## Metabolites identified in wheat (Triticum aestivum) tissues by LC-MS/MS spectral matching

Extracts from several tissues of bread wheat, Triticum aestivum, were analysed by liquid chromatography with tandem mass spectrometry and pooled into one reference set. Compounds were named by matching their fragment spectra to spectral libraries, so the list covers only what the libraries contain and is far from a complete wheat metabolome.

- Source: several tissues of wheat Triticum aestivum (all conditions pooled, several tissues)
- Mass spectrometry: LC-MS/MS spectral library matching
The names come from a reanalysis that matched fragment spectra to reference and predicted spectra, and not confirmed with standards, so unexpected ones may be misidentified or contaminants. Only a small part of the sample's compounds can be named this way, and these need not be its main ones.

- 2-Methylcitric acid
- 3,4-Dimethoxycinnamic acid
- 3-O-Feruloylquinic acid
- 4-Guanidinobutanoic acid
- 5'-Methylthioadenosine
- Adenine
- Arginine
- Aspartic acid
- Azelaic acid
- Choline
- Citric acid
- Deoxyguanosine
- Ferulamide
- Feruloylagmatine
- Glutamic acid
- Guanine
- Guanosine
- Indolelactic acid
- Isoscoparin
- Kynurenine
- Loliolide
- Lumichrome
- Malic acid
- N-Acetyltryptophan
- N6,N6,N6-Trimethyllysine
- N6-Succinyladenosine
- N6-Threonylcarbamoyladenosine
- Pantothenic acid
- Phenylalanine
- Phosphocholine
- Pyridoxine
- Riboflavin
- Thymidine
- Tryptophan
- Tyrosine
- Tyrosyl-proline

Alongside common amino acids, nucleosides and organic acids, several compounds typical of grasses appear. These include the hydroxycinnamic acid conjugates feruloylagmatine, ferulamide and 3-O-feruloylquinic acid, and the flavone C-glycoside isoscoparin. All names rest on library spectral matches rather than authentic standards, so isomers cannot be told apart.